RFT1 – Man(5)GlcNAc(2)-PP-dolichol translocation protein RFT1, Homo sapiens (entries 1 to 204 of 408)

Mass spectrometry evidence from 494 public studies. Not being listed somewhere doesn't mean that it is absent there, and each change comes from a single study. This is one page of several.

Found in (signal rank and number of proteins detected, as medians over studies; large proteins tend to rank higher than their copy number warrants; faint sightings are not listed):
- OV231 cells	rank 1400 of 7200 (1 study)
- U-87 MG cells	rank 1500 of 7400 (3 studies, 1500 to 4600)
- NCI-H660 cells	rank 1800 of 9500 (1 study)
- H441 cells	rank 1800 of 7700 (2 studies, 1700 to 1800)
- T-REx-293 cells	rank 1900 of 8900 (1 study)
- thoracic aorta	rank 1800 of 6800 (1 study)
- PSN1 cells	rank 2100 of 8900 (1 study)
- NCI-H23 cells	rank 1700 of 5400 (2 studies, 1500 to 1900)
- skin tumor	rank 1900 of 6500 (1 study)
- neural stem cells	rank 2200 of 8400 (2 studies, 2100 to 2300)
- THP-1 macrophages	rank 1800 of 5500 (3 studies, 1600 to 3600)
- PEO1 cells	rank 1900 of 6300 (1 study)
- KM12 cells	rank 2000 of 6700 (1 study)
- SW480 cells	rank 2200 of 7500 (4 studies, 1100 to 3400)
- CD8+ T cells	rank 1400 of 2900 (1 study)
- THP-1 cells	rank 2000 of 6100 (7 studies, 1200 to 3500)
- glioblastoma stem cells	rank 1300 of 2500 (1 study)
- SW1463 cells	rank 2400 of 8600 (1 study)
- OVCAR-3 cells	rank 2500 of 8700 (2 studies, 1400 to 3500)
- N/TERT-1 keratinocytes	rank 2200 of 6900 (1 study)
- 3D bone model	rank 1500 of 3300 (1 study)
- LPS141 cells	rank 2200 of 6600 (1 study)
- DU145 cells	rank 2100 of 6200 (2 studies, 1900 to 2300)
- PC-3 cells	rank 2300 of 7200 (6 studies, 1800 to 5100)
- skin fibroblasts	rank 1900 of 5000 (2 studies, 1900 to 2000)
- fibroblasts	rank 1900 of 4700 (3 studies, 740 to 2400)
- AML blasts	rank 2100 of 5800 (2 studies, 810 to 3300)
- CD8+ CAR-T cells	rank 2200 of 6400 (1 study)
- CD4+ CAR-T cells	rank 2000 of 5100 (1 study)
- HL-60 cells	rank 2100 of 5500 (2 studies, 2000 to 2100)
- ML-2 cells	rank 2100 of 5800 (1 study)
- Merkel cell carcinoma xenograft tumor (Homo sapiens with Mus musculus)	rank 2900 of 11000 (1 study)
- CD4+ T cells	rank 2500 of 7700 (2 studies, 2100 to 2900)
- SU.86.86 cells	rank 2500 of 7900 (1 study)
- hepatic stellate cells	rank 2300 of 6400 (1 study)
- OE19 cells	rank 1600 of 3200 (1 study)
- MKN45 cells	rank 1400 of 2400 (1 study)
- exocrine pancreas	rank 2200 of 5800 (2 studies, 1800 to 2500)
- LNCaP cells	rank 2300 of 6600 (3 studies, 2300 to 3000)
- hepatocytes	rank 2100 of 5200 (2 studies, 2000 to 2100)
- granulosa cells	rank 2100 of 5200 (2 studies, 1800 to 2400)
- gingival fibroblasts (Homo sapiens with Human alphaherpesvirus 1)	rank 2100 of 5200 (1 study)
- HT-1080 cells	rank 2700 of 8500 (2 studies, 2400 to 3000)
- pancreatic islets	rank 2200 of 5800 (2 studies, 1600 to 2800)
- iPSC-derived astrocytes	rank 2400 of 6800 (4 studies, 1900 to 4000)
- T cells	rank 2200 of 5300 (2 studies, 2000 to 2300)
- liver sinusoidal endothelial cells	rank 2500 of 6800 (1 study)
- intestinal organoid monolayers (Homo sapiens with microbial community)	rank 2400 of 6300 (1 study)
- HAP1 cells	rank 2500 of 7200 (8 studies, middle half 1900 to 3100)
- cultured cancer cells	rank 2800 of 8300 (1 study)
- pancreas	rank 2300 of 5400 (2 studies, 940 to 3600)
- proximal tubular epithelial cells	rank 2500 of 6400 (1 study)
- anterior lens capsule	rank 2300 of 5500 (1 study)
- sperm	rank 2200 of 5000 (3 studies, 1800 to 2800)
- RMG-1 cells	rank 1600 of 2500 (1 study)
- cholangiocytes	rank 2800 of 7500 (1 study)
- SF188 cells	rank 1700 of 2800 (1 study)
- macrophages	rank 1900 of 3600 (2 studies, 1200 to 2600)
- Jurkat cells	rank 2800 of 7500 (7 studies, 1800 to 3200)
- blood	rank 1900 of 3400 (1 study)
- platelets	rank 2000 of 3800 (2 studies, 1300 to 2700)
- iPSC-derived neurons	rank 2800 of 7600 (2 studies, 2100 to 3500)
- BT-549 cells	rank 2700 of 7000 (1 study)
- MEG-01 cells	rank 2800 of 7300 (2 studies, 2500 to 3100)
- colorectal cancer organoids	rank 2600 of 6400 (1 study)
- A431 cells	rank 2900 of 8000 (2 studies, 2400 to 3500)
- OV81.2 cells	rank 2800 of 7200 (1 study)
- MM6 cells	rank 2500 of 5900 (1 study)
- BLM cells	rank 2900 of 7700 (1 study)
- blood outgrowth endothelial cells	rank 3100 of 8300 (1 study)
- prostate tumor orthograft (Homo sapiens with Mus musculus)	rank 1800 of 3000 (1 study)
- coronary artery endothelial cells	rank 2300 of 4800 (1 study)
- NCI-H1975 cells	rank 3000 of 7900 (1 study)
- PL-21 cells	rank 2600 of 5700 (1 study)
- MV4-11 cells	rank 2800 of 7000 (4 studies, 2000 to 3600)
- AML cells	rank 2600 of 6000 (3 studies, 2600 to 2700)
- liver endothelial cells	rank 3100 of 8400 (1 study)
- HEL92.1.7 cells	rank 2600 of 5800 (1 study)
- RKO cells	rank 3000 of 7300 (3 studies, 2900 to 5000)
- MOLM-13 cells	rank 3000 of 7600 (2 studies, 2900 to 3100)
- HCT-15 cells	rank 2500 of 5400 (1 study)
- brain endothelial cells	rank 3200 of 8500 (1 study)
- HEK293T cells	rank 2800 of 6400 (20 studies, middle half 2500 to 3500)
- placenta barrier model	rank 2900 of 7000 (1 study)
- SD-1 cells	rank 2700 of 5700 (1 study)
- lung endothelial cells	rank 3200 of 8500 (1 study)
- BE(2)-C cells	rank 3000 of 7400 (1 study)
- aortic endothelial cells	rank 3300 of 8600 (1 study)
- lung adenocarcinoma cells	rank 3000 of 7100 (2 studies, 2400 to 3600)
- colorectal adenoma	rank 2500 of 5200 (2 studies, 1800 to 3300)
- jejunal enteroids	rank 2900 of 6700 (1 study)
- dermal fibroblasts	rank 2700 of 5800 (5 studies, 2500 to 3100)
- bone marrow plasma cells	rank 2500 of 4900 (2 studies, 2400 to 2600)
- kidney endothelial cells	rank 3300 of 8500 (1 study)
- Mono-Mac-6 cells	rank 2800 of 6000 (1 study)
- U2OS cells	rank 3000 of 7200 (8 studies, middle half 2000 to 4300)
- D283 Med cells	rank 3500 of 9600 (1 study)
- MM.1S cells	rank 2900 of 6400 (4 studies, 2300 to 5100)
- CuFi-5 cells	rank 2200 of 3700 (1 study)
- SKM-1 cells	rank 2800 of 6000 (1 study)
- HEK293 Flp-In cells	rank 3300 of 8400 (1 study)
- HSMM-C3 cells	rank 2300 of 4100 (1 study)
- cervical squamous cell carcinoma cells	rank 2900 of 6300 (1 study)
- trophectoderm-like cells	rank 3400 of 8600 (1 study)
- pluripotent stem cells	rank 2800 of 5600 (1 study)
- OCI-AML3 cells	rank 2900 of 6000 (1 study)
- KG-1 cells	rank 2900 of 6000 (1 study)
- HEK293 cells	rank 3100 of 7100 (26 studies, middle half 2500 to 4000)
- tumor pericytes	rank 2800 of 5600 (1 study)
- dermal microvascular endothelial cells	rank 3100 of 6700 (2 studies, 2300 to 3900)
- LP-1 cells	rank 3400 of 8100 (1 study)
- cardiac endothelial cells	rank 3400 of 8400 (1 study)
- breast	rank 3200 of 7300 (1 study)
- leukemic stem/progenitor cells	rank 3300 of 7800 (1 study)
- MIA PaCa-2 cells	rank 3000 of 6100 (7 studies, 2000 to 4300)
- endothelial colony forming cells	rank 3500 of 8300 (1 study)
- patient-derived tumoroids	rank 3100 of 6600 (1 study)
- Calu-3 cells	rank 3300 of 7400 (2 studies, 2700 to 3900)
- MCF10A cells	rank 3200 of 7200 (5 studies, 2600 to 3500)
- HLE-B3 cells	rank 2600 of 4600 (1 study)
- lung tumor	rank 3200 of 6800 (2 studies, 2800 to 3600)
- SaOS-2 cells	rank 3200 of 7000 (1 study)
- NB4 cells	rank 3000 of 6000 (1 study)
- brain microvascular endothelial cells	rank 2800 of 5300 (3 studies, 2700 to 3200)
- neuroepithelial stem cells	rank 2200 of 3200 (1 study)
- adrenal gland	rank 3200 of 6900 (2 studies, 2200 to 4200)
- SK-MEL-147 cells	rank 3500 of 8000 (1 study)
- HepG2 cells	rank 3300 of 7200 (15 studies, middle half 2500 to 3800)
- T47D cells	rank 3100 of 6400 (2 studies, 2700 to 3600)
- Kasumi-1 cells	rank 2800 of 5200 (2 studies, 2700 to 2900)
- induced pluripotent stem cells	rank 3500 of 7900 (8 studies, middle half 3100 to 4200)
- AC16 cells	rank 3200 of 6500 (2 studies, 2900 to 3400)
- SIG-M5 cells	rank 3000 of 5800 (1 study)
- lymphoma cell lines	rank 3800 of 9100 (1 study)
- AGS cells	rank 2900 of 5300 (3 studies, 2300 to 4800)
- skull	rank 2800 of 5100 (1 study)
- SET-2 cells	rank 3100 of 5900 (1 study)
- skin	rank 2800 of 5000 (2 studies, 2700 to 3000)
- PLB-985 cells	rank 3100 of 5900 (1 study)
- MUTZ-3 cells	rank 2600 of 4200 (1 study)
- transplanted colon organoids	rank 2700 of 4700 (1 study)
- HPNE cells	rank 2800 of 4900 (1 study)
- RD cells	rank 3600 of 7700 (2 studies, 3200 to 3900)
- LGG275 astrocytoma cells	rank 3000 of 5300 (1 study)
- OPM-2 cells	rank 3700 of 8100 (1 study)
- limbal epithelial stem cells	rank 2600 of 4100 (1 study)
- blood neutrophils	rank 2700 of 4400 (4 studies, 2300 to 2800)
- vertebra	rank 3100 of 5700 (1 study)
- monocyte-derived macrophages	rank 3100 of 5800 (4 studies, 2200 to 3900)
- Calu-3 cells (Homo sapiens with Severe acute respiratory syndrome coronavirus 2)	rank 3500 of 7500 (2 studies, 2800 to 4300)
- HEL cells	rank 3000 of 5500 (1 study)
- A549 cells	rank 3500 of 7300 (16 studies, middle half 2800 to 4400)
- gastric cancer cell lines	rank 3500 of 7500 (1 study)
- HFF-1 cells	rank 3500 of 7200 (2 studies, 3200 to 3800)
- KG-1a cells	rank 3200 of 6000 (1 study)
- 22Rv1 cells	rank 3300 of 6300 (4 studies, 1800 to 3400)
- A549-hACE2 cells (Homo sapiens with Severe acute respiratory syndrome coronavirus 2)	rank 3400 of 6700 (1 study)
- A375 cells	rank 3400 of 7000 (6 studies, 2100 to 5600)
- Hs 578T cells	rank 3100 of 5800 (1 study)
- SH-SY5Y cells	rank 3800 of 8400 (9 studies, middle half 3100 to 4600)
- NCI-H2030 cells	rank 3300 of 6200 (1 study)
- cerebral organoids	rank 3500 of 7200 (4 studies, 3100 to 5400)
- diffuse intrinsic pontine glioma cells	rank 2600 of 3800 (1 study)
- Huh7 cells	rank 3600 of 7300 (8 studies, middle half 3200 to 4200)
- Huh7 cells (Homo sapiens with Severe acute respiratory syndrome coronavirus 2)	rank 3700 of 7600 (1 study)
- induced hepatocytes	rank 3200 of 5900 (1 study)
- Panc-1 cells	rank 3700 of 7800 (3 studies, 1900 to 5100)
- CHME3 cells	rank 2600 of 3800 (1 study)
- A549-ACE2 cells (Homo sapiens with Severe acute respiratory syndrome coronavirus 2)	rank 3200 of 5700 (2 studies, 3100 to 3300)
- medulloblastoma tumor	rank 3900 of 8300 (1 study)
- A549-ACE2 cells	rank 3200 of 5700 (2 studies, 3000 to 3400)
- SK-MEL-2 cells	rank 3400 of 6600 (1 study)
- A549-hACE2 cells	rank 3500 of 6700 (1 study)
- AsPC-1 cells	rank 3500 of 6700 (1 study)
- RH36 cells	rank 2800 of 4300 (1 study)
- 143B cells	rank 2900 of 4500 (1 study)
- keratinocytes	rank 2800 of 4400 (2 studies, 2500 to 3200)
- 293T cells	rank 3800 of 7600 (1 study)
- Capan-2 cells	rank 3000 of 4900 (1 study)
- 293T cells (Homo sapiens with Severe acute respiratory syndrome coronavirus 2)	rank 3800 of 7600 (1 study)
- OCI-AML2 cells	rank 3100 of 5200 (2 studies, 2900 to 3400)
- iPSC-derived microglia	rank 3600 of 6700 (2 studies, 2800 to 4400)
- MKL-1 cells (Homo sapiens with Merkel cell polyomavirus)	rank 2700 of 3900 (1 study)
- ME-1 cells	rank 3300 of 5800 (1 study)
- U937 cells	rank 3300 of 5800 (3 studies, 3100 to 3800)
- HUVEC	rank 3800 of 7500 (4 studies, 3200 to 4200)
- glioma stem cells	rank 4000 of 8500 (2 studies, 2300 to 5700)
- MCF-7 cells	rank 3700 of 7300 (12 studies, middle half 3000 to 4500)
- K562 cells	rank 3700 of 7100 (8 studies, middle half 2900 to 4000)
- Ramos cells	rank 3600 of 6800 (1 study)
- EOL-1 cells	rank 3400 of 5900 (1 study)
- OCI-AML5 cells	rank 3400 of 5900 (1 study)
- primary hepatocytes	rank 3200 of 5400 (2 studies, 2900 to 3600)
- GP2d cells	rank 3500 of 6200 (1 study)
- SUM159PT cells	rank 3300 of 5600 (2 studies, 3100 to 3500)
- jejunal enterocytes	rank 3500 of 6200 (1 study)
- ovarian tumor	rank 4000 of 8100 (2 studies, 3200 to 4800)
- iPSC-derived cardiac cells	rank 3700 of 6800 (1 study)
- liver metastasis	rank 3700 of 7000 (1 study)
- SW620 cells	rank 3700 of 6800 (2 studies, 3000 to 4400)
- HPAC cells	rank 3500 of 6100 (1 study)
- A2780 cells	rank 3800 of 7300 (3 studies, 3200 to 4700)
- H460 cells	rank 3600 of 6500 (1 study)
- iPSC-derived midbrain progenitor cells	rank 3700 of 6700 (1 study)